Title: Superoxide dismutase [Mn] 1, mitochondrial (MSD1), Arabidopsis thaliana

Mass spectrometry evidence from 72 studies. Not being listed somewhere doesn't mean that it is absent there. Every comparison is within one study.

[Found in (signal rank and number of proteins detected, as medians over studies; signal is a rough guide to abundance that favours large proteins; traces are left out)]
cultured cells: rank 270 of 3500 (3 studies, 250 to 590)
leaf trichomes: rank 160 of 940 (1 study)
cell suspension culture: rank 430 of 4800 (1 study)
dry seed: rank 380 of 2800 (1 study)
seed: rank 280 of 1400 (3 studies, 250 to 320)
seedling: rank 500 of 3800 (19 studies, middle half 420 to 740)
root: rank 580 of 4800 (7 studies, 310 to 3300)
leaf: rank 400 of 2300 (16 studies, middle half 290 to 510)
leaf epidermis: rank 530 of 3700 (1 study)
whole plant: rank 650 of 4600 (5 studies, 250 to 750)
leaf epidermis (Arabidopsis thaliana with Fusarium graminearum): rank 730 of 3600 (1 study)
shoot: rank 820 of 4400 (5 studies, 520 to 4100)
embryo: rank 610 of 1900 (1 study)
rosette: rank 760 of 2500 (5 studies, 470 to 850)
seedling (Arabidopsis thaliana with Actinacidiphila bryophytorum): rank 810 of 2400 (1 study)
seedling (Arabidopsis thaliana with Actinacidiphila cocklensis): rank 820 of 2400 (1 study)
mature pollen: rank 1500 of 3700 (1 study)

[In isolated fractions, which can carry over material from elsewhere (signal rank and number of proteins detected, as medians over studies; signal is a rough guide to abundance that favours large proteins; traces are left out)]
cell suspension culture, soluble fraction: rank 160 of 6000 (1 study)
chloroplasts: rank 160 of 3700 (1 study)
hypocotyl, cytosol: rank 210 of 2900 (1 study)
pollen, mitochondria: rank 190 of 880 (1 study)
leaf, thylakoid membranes: rank 260 of 1100 (1 study)
seed, polysomes: rank 600 of 5300 (1 study)
cotyledon, soluble fraction: rank 440 of 1800 (1 study)
seed, monosomes: rank 850 of 6300 (1 study)
leaf, membranes: rank 720 of 2600 (1 study)

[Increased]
72 h vs 48 h after imbibition [seeds of Arabidopsis thaliana Col-0]: 1.5-fold (n=3)
150 mM NaCl for 2 days vs untreated, in Col-0 [seedlings of Arabidopsis thaliana Col-0]: 1.8-fold (n=3)
carbon starvation vs control with carbon [Arabidopsis thaliana Col-0 plants]: 1.7-fold (n=4)
nitrogen starvation vs control with nitrogen [Arabidopsis thaliana Col-0 plants]: 1.7-fold (n=4)
nitrogen starvation vs control with nitrogen, in atg5 knockout [Arabidopsis thaliana plants]: 1.6-fold (n=4)
carbon starvation vs control with carbon, in atg7 knockout [Arabidopsis thaliana plants]: 1.5-fold (n=4); this study has 2 more such comparisons

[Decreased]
phosphate vs phosphate-starved [Arabidopsis thaliana suspension cell cultures]: 1.6-fold (n=4)

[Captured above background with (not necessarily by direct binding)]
YFP-PAD4 pull-down vs YFP alone [GFP-trap pull-downs from rosette leaves of Arabidopsis thaliana 6 h after Pf0-1 avrRps4 infiltration]: 3-fold (n=4)
SAG101-YFP pull-down vs YFP alone [GFP-trap pull-downs from rosette leaves of Arabidopsis thaliana 6 h after Pf0-1 avrRps4 infiltration]: 2.1-fold (n=4)
MTF BirA mitochondrial pull-down vs wild-type control pull-down [streptavidin pull-downs of mitochondria from Arabidopsis thaliana root cell cultures]: 3.1-fold (n=3)
mRACE pull-down of MTF-labelled mitochondria vs wild-type negative control, root cultures [mRACE affinity purifications from Arabidopsis thaliana root cultures]: 3.6-fold (n=3)
mRACE pull-down of MTF-labelled mitochondria vs wild-type negative control, seedlings [mRACE affinity purifications from seedlings of Arabidopsis thaliana]: 2.9-fold (n=4)